== EYA1 (Protein phosphatase EYA1) in Homo sapiens ==

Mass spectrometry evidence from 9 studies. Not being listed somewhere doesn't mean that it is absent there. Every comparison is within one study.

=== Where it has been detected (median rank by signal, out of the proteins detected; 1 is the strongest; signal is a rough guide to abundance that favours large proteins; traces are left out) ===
melanoma cells	no. 4200 of 7400 (1 study)
SK-N-BE(2) cells	no. 4600 of 7600 (1 study)
OPM-2 cells	no. 4700 of 8100 (1 study)
SH-SY5Y cells	no. 5300 of 9400 (1 study)
BE(2)-C cells	no. 4800 of 7400 (1 study)
COR-L24 cells	no. 5400 of 8500 (1 study)

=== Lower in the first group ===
human A375 melanoma cells | riboflavin-deficient vs 1 µM riboflavin medium, 96 h | 2.1-fold (n=5)
human A375 melanoma cells | riboflavin-deficient vs 1 µM riboflavin medium, 144 h | 4-fold (n=5)

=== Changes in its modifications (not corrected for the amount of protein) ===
S19 phosphorylation (Q99502): human NCI-H358 lung cancer cells | MRTX1257 (24 h) vs DMSO | 1.5-fold higher (n=4)
S314 phosphorylation (Q99502): human D425 medulloblastoma cells | Prostetin (250 nM, 1 h) vs DMSO, both stimulated with bFGF | 2.9-fold higher (n=3)
S314 phosphorylation (Q99502): human NCI-H358 lung cancer cells | MRTX1257 (24 h) vs DMSO | 1.5-fold higher (n=4)
S314 phosphorylation (Q99502): human NCI-H358 lung cancer cells | MRTX1257 (72 h) vs DMSO | 1.3-fold higher (n=4)